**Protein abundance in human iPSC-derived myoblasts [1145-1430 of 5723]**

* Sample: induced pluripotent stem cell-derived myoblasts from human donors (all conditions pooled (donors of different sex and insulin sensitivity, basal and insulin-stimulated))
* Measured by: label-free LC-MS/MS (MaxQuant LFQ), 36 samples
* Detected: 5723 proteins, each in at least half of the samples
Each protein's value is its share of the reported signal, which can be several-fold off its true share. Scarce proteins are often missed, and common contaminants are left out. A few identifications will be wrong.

Carbonic anhydrase 3 (CA3): 0.013%; MICOS complex subunit MIC19 (CHCHD3): 0.013%; ADP/ATP translocase 3 (SLC25A6): 0.013%; 1-phosphatidylinositol 4,5-bisphosphate phosphodiesterase gamma-1 (PLCG1): 0.013%; AP-3 complex subunit delta-1 (AP3D1): 0.013%; Prefoldin subunit 2 (PFDN2): 0.013%; Serine/threonine-protein kinase 26 (STK26): 0.013%; Phosphoenolpyruvate carboxykinase [GTP], mitochondrial (PCK2): 0.013%; Cytochrome b-c1 complex subunit 8 (UQCRQ): 0.013%; Calcium-binding protein 39 (CAB39): 0.013%; DNA topoisomerase 2-beta (TOP2B): 0.013%; Serine/threonine-protein phosphatase PP1-beta catalytic subunit (PPP1CB): 0.013%; Endoplasmic reticulum-Golgi intermediate compartment protein 1 (ERGIC1): 0.013%; Mitochondrial proton/calcium exchanger protein (LETM1): 0.013%; Nucleolar transcription factor 1 (UBTF): 0.013%; Testin (TES): 0.013%; RNA-binding protein 12 (RBM12): 0.013%; Ras-related protein Rab-6A (RAB6A): 0.013%; Ataxin-10 (ATXN10): 0.013%; Spermidine synthase (SRM): 0.013%; Prolyl 4-hydroxylase subunit alpha-1 (P4HA1): 0.013%.
Ubiquilin-1 (UBQLN1): 0.013%; Pinin (PNN): 0.013%; Bcl-2-like protein 2 (BCL2L2/PABPN1): 0.013%; LIM and senescent cell antigen-like-containing domain protein 1 (LIMS1): 0.013%; Signal peptidase complex subunit 2 (SPCS2): 0.013%; Thioredoxin-related transmembrane protein 1 (TMX1): 0.013%; SWI/SNF complex subunit SMARCC2 (SMARCC2): 0.013%; Mitochondrial inner membrane m-AAA protease component AFG3L2 (AFG3L2): 0.013%; AP-2 complex subunit alpha-2 (AP2A2): 0.013%; Myosin regulatory light chain 11 (MYL11): 0.013%, detected in 34 of 36; Eukaryotic peptide chain release factor subunit 1 (ETF1): 0.013%; Pre-mRNA-processing factor 40 homolog A (PRPF40A): 0.013%; Serine/threonine-protein kinase 10 (STK10): 0.013%; Glutathione S-transferase Mu 3 (GSTM3): 0.013%; Aldehyde dehydrogenase X, mitochondrial (ALDH1B1): 0.013%; Plasma membrane calcium-transporting ATPase 1 (ATP2B1): 0.013%; OCIA domain-containing protein 1 (OCIAD1): 0.013%; Replication protein A 32 kDa subunit (RPA2): 0.013%; Adapter SH3BGRL (SH3BGRL): 0.013%; Heterogeneous nuclear ribonucleoprotein H2 (HNRNPH2): 0.013%; Gem-associated protein 5 (GEMIN5): 0.013%.
Importin-4 (IPO4): 0.013%; Beta-galactosidase (GLB1): 0.013%; Histone H2A type 2-A (H2AC18/H2AC20): 0.013%; Nucleolar and coiled-body phosphoprotein 1 (NOLC1): 0.013%; Adenosine deaminase (ADA): 0.013%; Mitochondrial import receptor subunit TOM40 homolog (TOMM40): 0.013%; Calpastatin (CAST): 0.013%; ATPase inhibitor, mitochondrial (ATP5IF1): 0.013%; Phosphopentomutase (PGM2): 0.013%; NEDD8-conjugating enzyme Ubc12 (UBE2M): 0.013%; Ubiquitin-conjugating enzyme E2 K (UBE2K): 0.013%; Cullin-2 (CUL2): 0.013%; Atlastin-3 (ATL3): 0.013%; Xaa-Pro dipeptidase (PEPD): 0.013%; Structural maintenance of chromosomes flexible hinge domain-containing protein 1 (SMCHD1): 0.013%; AP-3 complex subunit beta-1 (AP3B1): 0.012%; Protein diaphanous homolog 1 (DIAPH1): 0.012%; E3 ubiquitin/ISG15 ligase TRIM25 (TRIM25): 0.012%; Peptidyl-prolyl cis-trans isomerase D (PPID): 0.012%; Large proline-rich protein BAG6 (BAG6): 0.012%; Nuclear pore complex protein Nup107 (NUP107): 0.012%.
Retrotransposon-derived protein PEG10 (PEG10): 0.012%; Glutathione synthetase (GSS): 0.012%; U2 snRNP-associated SURP motif-containing protein (U2SURP): 0.012%; Endophilin-B1 (SH3GLB1): 0.012%; Adenylosuccinate synthetase isozyme 2 (ADSS2): 0.012%; NHL repeat-containing protein 2 (NHLRC2): 0.012%; Monocarboxylate transporter 4 (SLC16A3): 0.012%; 28 kDa heat- and acid-stable phosphoprotein (PDAP1): 0.012%; Enhancer of mRNA-decapping protein 4 (EDC4): 0.012%; Splicing factor 3A subunit 2 (SF3A2): 0.012%; Thymidylate synthase (TYMS): 0.012%; Ribonucleoside-diphosphate reductase large subunit (RRM1): 0.012%; Phospholipase A-2-activating protein (PLAA): 0.012%; Phospholipid hydroperoxide glutathione peroxidase GPX4 (GPX4): 0.012%; Acid ceramidase (ASAH1): 0.012%; Peptidyl-prolyl cis-trans isomerase-like 1 (PPIL1): 0.012%; Outer mitochondrial transmembrane helix translocase (ATAD1): 0.012%; Rab3 GTPase-activating protein catalytic subunit (RAB3GAP1): 0.012%; Inverted formin-2 (INF2): 0.012%; SEC23-interacting protein (SEC23IP): 0.012%; Protein S100-A16 (S100A16): 0.012%.
Small ribosomal subunit protein uS14 (RPS29): 0.012%; RNA-binding protein 14 (RBM14): 0.012%; Melanoma-associated antigen D2 (MAGED2): 0.012%; Large ribosomal subunit protein eL34 (RPL34): 0.012%; Carboxypeptidase D (CPD): 0.012%; Surfeit locus protein 4 (SURF4): 0.012%; Proteasome subunit beta type-6 (PSMB6): 0.012%; Prefoldin subunit 1 (PFDN1): 0.012%; Succinate--CoA ligase [GDP-forming] subunit beta, mitochondrial (SUCLG2): 0.012%; Protein DEK (DEK): 0.012%; COP9 signalosome complex subunit 5 (COPS5): 0.012%; Copper transport protein ATOX1 (ATOX1): 0.012%; Tyrosine-protein kinase BAZ1B (BAZ1B): 0.012%; Aflatoxin B1 aldehyde reductase member 2 (AKR7A2): 0.012%; EF-hand domain-containing protein D2 (EFHD2): 0.012%; Heterogeneous nuclear ribonucleoprotein L-like (HNRNPLL): 0.012%; Dihydrolipoyllysine-residue acetyltransferase component of pyruvate dehydrogenase complex, mitochondrial (DLAT): 0.012%; Paraspeckle component 1 (PSPC1): 0.012%; Nuclear pore complex protein Nup133 (NUP133): 0.012%; Very-long-chain 3-oxoacyl-CoA reductase (HSD17B12): 0.012%; Exosome RNA helicase MTR4 (MTREX): 0.012%.
Growth factor receptor-bound protein 2 (GRB2): 0.012%; Fatty acid-binding protein, heart (FABP3): 0.012%; Copine-1 (CPNE1): 0.012%; Ubiquitin carboxyl-terminal hydrolase isozyme L3 (UCHL3): 0.012%; Caspase-3 (CASP3): 0.012%; Reticulon-3 (RTN3): 0.012%; Phosphoserine phosphatase (PSPH): 0.012%; Casein kinase II subunit alpha' (CSNK2A2): 0.012%; Delta(14)-sterol reductase LBR (LBR): 0.012%; Thimet oligopeptidase (THOP1): 0.012%; Eukaryotic translation initiation factor 3 subunit H (EIF3H): 0.012%; Ras suppressor protein 1 (RSU1): 0.012%; Beta-hexosaminidase subunit alpha (HEXA): 0.012%; Oxygen-dependent coproporphyrinogen-III oxidase, mitochondrial (CPOX): 0.012%; Unconventional myosin-Ib (MYO1B): 0.012%; Raftlin (RFTN1): 0.012%; Lysyl oxidase homolog 2 (LOXL2): 0.012%; Serine/threonine-protein phosphatase 6 regulatory subunit 3 (PPP6R3): 0.012%; Syntenin-1 (SDCBP): 0.012%; Cartilage-associated protein (CRTAP): 0.012%; U4/U6 small nuclear ribonucleoprotein Prp4 (PRPF4): 0.012%.
Nucleolysin TIAR (TIAL1): 0.012%; Cytochrome c oxidase subunit 6C (COX6C): 0.012%; Sterol-4-alpha-carboxylate 3-dehydrogenase, decarboxylating (NSDHL): 0.012%; Mitochondrial import receptor subunit TOM70 (TOMM70): 0.012%; N-acetyl-D-glucosamine kinase (NAGK): 0.012%; Protein S100-A4 (S100A4): 0.012%; Afadin (AFDN): 0.012%; UBX domain-containing protein 1 (UBXN1): 0.012%; LRP chaperone MESD (MESD): 0.012%; Collagen alpha-1(V) chain (COL5A1): 0.012%; RNA-binding protein 39 (RBM39): 0.012%; Hydroxymethylglutaryl-CoA synthase, cytoplasmic (HMGCS1): 0.012%; Sorting nexin-6 (SNX6): 0.012%; Y-box-binding protein 3 (YBX3): 0.012%; Dedicator of cytokinesis protein 7 (DOCK7): 0.012%; Cullin-1 (CUL1): 0.011%; Sorting and assembly machinery component 50 homolog (SAMM50): 0.011%; Neuroplastin (NPTN): 0.011%; ATP synthase mitochondrial F1 complex assembly factor 1 (ATPAF1): 0.011%, detected in 35 of 36; Chromobox protein homolog 1 (CBX1): 0.011%; PAT complex subunit CCDC47 (CCDC47): 0.011%.
Mannosyl-oligosaccharide glucosidase (MOGS): 0.011%; Lysosomal Pro-X carboxypeptidase (PRCP): 0.011%; Serine/threonine-protein phosphatase 2A 56 kDa regulatory subunit delta isoform (PPP2R5D): 0.011%; Rab GDP dissociation inhibitor alpha (GDI1): 0.011%; Nuclear protein localization protein 4 homolog (NPLOC4): 0.011%; Fibrillin-1 (FBN1): 0.011%; WD repeat-containing protein 11 (WDR11): 0.011%; Acyl-protein thioesterase 1 (LYPLA1): 0.011%; Signal transducer and activator of transcription 3 (STAT3): 0.011%; MYG1 exonuclease (MYG1): 0.011%; Signal peptidase complex catalytic subunit SEC11A (SEC11A): 0.011%; Cullin-4A (CUL4A): 0.011%; Tyrosine-protein phosphatase non-receptor type 12 (PTPN12): 0.011%; Large ribosomal subunit protein eL43 (RPL37A): 0.011%; Cytochrome c oxidase subunit 7C, mitochondrial (COX7C): 0.011%; Serine/threonine-protein phosphatase 2A activator (PTPA): 0.011%; Exosome complex exonuclease RRP44 (DIS3): 0.011%; Hydroxyacylglutathione hydrolase, mitochondrial (HAGH): 0.011%; V-type proton ATPase subunit E 1 (ATP6V1E1): 0.011%; Plexin-A1 (PLXNA1): 0.011%; CCR4-NOT transcription complex subunit 1 (CNOT1): 0.011%.
Spliceosome associated factor 3, U4/U6 recycling protein (SART3): 0.011%; Multiple coagulation factor deficiency protein 2 (MCFD2): 0.011%; U1 small nuclear ribonucleoprotein C (SNRPC): 0.011%; NAD-dependent malic enzyme, mitochondrial (ME2): 0.011%; Adenine phosphoribosyltransferase (APRT): 0.011%; Protein O-GlcNAcase (OGA): 0.011%; Protein scribble homolog (SCRIB): 0.011%; Parathymosin (PTMS): 0.011%; Nuclear autoantigen Sp-100 (SP100): 0.011%; Dihydropyrimidinase-related protein 1 (CRMP1): 0.011%; Pirin (PIR): 0.011%; BUB3-interacting and GLEBS motif-containing protein ZNF207 (ZNF207): 0.011%; Probable ATP-dependent RNA helicase DDX23 (DDX23): 0.011%; BRCA2 and CDKN1A-interacting protein (BCCIP): 0.011%; Transcription elongation factor SPT6 (SUPT6H): 0.011%; 5'-3' exoribonuclease 2 (XRN2): 0.011%; Endothelin-converting enzyme 1 (ECE1): 0.011%; Tight junction protein 2 (TJP2): 0.011%; Synaptobrevin homolog YKT6 (YKT6): 0.011%; Tubulin gamma-1 chain (TUBG1/TUBG2): 0.011%; Apoptosis regulator BAX (BAX): 0.011%.
Rho guanine nucleotide exchange factor 2 (ARHGEF2): 0.011%; Protein lin-28 homolog A (LIN28A): 0.011%; Acylglycerol kinase, mitochondrial (AGK): 0.011%; GDP-fucose protein O-fucosyltransferase 1 (POFUT1): 0.011%; SAP domain-containing ribonucleoprotein (SARNP): 0.011%; Single-stranded DNA-binding protein, mitochondrial (SSBP1): 0.011%; Nuclear cap-binding protein subunit 1 (NCBP1): 0.011%; Helicase MOV-10 (MOV10): 0.011%; Superkiller complex protein 8 (SKIC8): 0.011%; Fatty acid CoA ligase Acsl3 (ACSL3): 0.011%; Platelet-derived growth factor receptor beta (PDGFRB): 0.011%; Prefoldin subunit 6 (PFDN6): 0.011%; Lysosome membrane protein 2 (SCARB2): 0.011%; U5 small nuclear ribonucleoprotein 40 kDa protein (SNRNP40): 0.011%; Phosphoribosyl pyrophosphate synthase-associated protein 2 (PRPSAP2): 0.011%; AH receptor-interacting protein (AIP): 0.011%; Insulin-degrading enzyme (IDE): 0.011%; Progranulin (GRN): 0.011%; ERO1-like protein alpha (ERO1A): 0.011%; Ferrochelatase, mitochondrial (FECH): 0.011%; Clustered mitochondria protein homolog (CLUH): 0.011%.
Dystroglycan 1 (DAG1): 0.011%; U4/U6.U5 tri-snRNP-associated protein 1 (SART1): 0.011%; Disintegrin and metalloproteinase domain-containing protein 10 (ADAM10): 0.011%; Probable bifunctional dTTP/UTP pyrophosphatase/methyltransferase protein (ASMTL): 0.011%; GrpE protein homolog 1, mitochondrial (GRPEL1): 0.01%; Chaperone Ric-8A (RIC8A): 0.01%; Protein arginine N-methyltransferase 5 (PRMT5): 0.01%; Serine/threonine-protein phosphatase 2A 55 kDa regulatory subunit B alpha isoform (PPP2R2A): 0.01%; DNA fragmentation factor subunit alpha (DFFA): 0.01%; A-kinase anchor protein 17A (AKAP17A): 0.01%; Copine-3 (CPNE3): 0.01%; FAS-associated factor 2 (FAF2): 0.01%; Neural cell adhesion molecule L1 (L1CAM): 0.01%; Small nuclear ribonucleoprotein Sm D1 (SNRPD1): 0.01%; Signal recognition particle subunit SRP54 (SRP54): 0.01%; Translin-associated protein X (TSNAX): 0.01%; mRNA export factor RAE1 (RAE1): 0.01%; ATP-dependent RNA helicase DDX18 (DDX18): 0.01%; Syntaxin-4 (STX4): 0.01%; Cytochrome b-c1 complex subunit 6, mitochondrial (UQCRH): 0.01%; Protein kinase C alpha type (PRKCA): 0.01%.
dCTP pyrophosphatase 1 (DCTPP1): 0.01%; Monocarboxylate transporter 1 (SLC16A1): 0.01%; Sodium/potassium-transporting ATPase subunit beta-3 (ATP1B3): 0.01%; Sister chromatid cohesion protein PDS5 homolog A (PDS5A): 0.01%; General transcription factor IIF subunit 2 (GTF2F2): 0.01%; PEST proteolytic signal-containing nuclear protein (PCNP): 0.01%; COP9 signalosome complex subunit 6 (COPS6): 0.01%; Nardilysin (NRDC): 0.01%; DnaJ homolog subfamily B member 1 (DNAJB1): 0.01%; Cysteine-rich protein 2 (CRIP2): 0.01%; Proteasome activator complex subunit 3 (PSME3): 0.01%; Protein phosphatase 3 catalytic subunit alpha (PPP3CA): 0.01%; Transmembrane 9 superfamily member 3 (TM9SF3): 0.01%; Monofunctional C1-tetrahydrofolate synthase, mitochondrial (MTHFD1L): 0.01%; Prefoldin subunit 5 (PFDN5): 0.01%; Protein lin-7 homolog C (LIN7C): 0.01%; Biglycan (BGN): 0.01%; Probable ATP-dependent RNA helicase DDX46 (DDX46): 0.01%; cAMP-dependent protein kinase type II-alpha regulatory subunit (PRKAR2A): 0.01%; Cysteine and glycine-rich protein 2 (CSRP2): 0.01%; Tyrosine-protein phosphatase non-receptor type 23 (PTPN23): 0.01%.
Nuclear pore glycoprotein p62 (NUP62): 0.01%; HEAT repeat-containing protein 1 (HEATR1): 0.01%; Mitochondrial-processing peptidase subunit beta (PMPCB): 0.01%; Oxaloacetate tautomerase FAHD2A, mitochondrial (FAHD2A/FAHD2B): 0.01%; Protein mago nashi homolog (MAGOH/MAGOHB): 0.01%; WD repeat-containing protein 18 (WDR18): 0.01%; Laminin subunit alpha-5 (LAMA5): 0.01%; Methionine aminopeptidase 2 (METAP2): 0.01%; E3 ubiquitin-protein ligase CHIP (STUB1): 0.0099%; Transcription elongation factor SPT5 (SUPT5H): 0.0099%; Rootletin (CROCC): 0.0099%; Leucine zipper protein 1 (LUZP1): 0.0099%; Nicastrin (NCSTN): 0.0099%; Protein transport protein Sec24C (SEC24C): 0.0099%; Aldehyde dehydrogenase, mitochondrial (ALDH2): 0.0099%; Structural maintenance of chromosomes protein 4 (SMC4): 0.0099%; COP9 signalosome complex subunit 1 (GPS1): 0.0099%; Fumarylacetoacetase (FAH): 0.0099%; Zinc finger CCCH domain-containing protein 6 (ZC3H6): 0.0098%, detected in 29 of 36; m7GpppX diphosphatase (DCPS): 0.0098%; WD40 repeat-containing protein SMU1 (SMU1): 0.0098%.
SLIT-ROBO Rho GTPase-activating protein 2 (SRGAP2): 0.0098%; Large ribosomal subunit protein eL38 (RPL38): 0.0098%; Sorbitol dehydrogenase (SORD): 0.0098%; Epidermal growth factor receptor kinase substrate 8-like protein 2 (EPS8L2): 0.0098%, detected in 34 of 36; ATP-dependent zinc metalloprotease YME1L1 (YME1L1): 0.0098%; U2 small nuclear ribonucleoprotein B'' (SNRPB2): 0.0098%; V-type proton ATPase subunit C 1 (ATP6V1C1): 0.0098%; Acyl-coenzyme A thioesterase 9, mitochondrial (ACOT9): 0.0097%; Condensin complex subunit 1 (NCAPD2): 0.0097%; Cold-inducible RNA-binding protein (CIRBP): 0.0097%; Amyloid-beta precursor protein (APP): 0.0097%; Elongin-B (ELOB): 0.0097%; Sorting nexin-5 (SNX5): 0.0097%.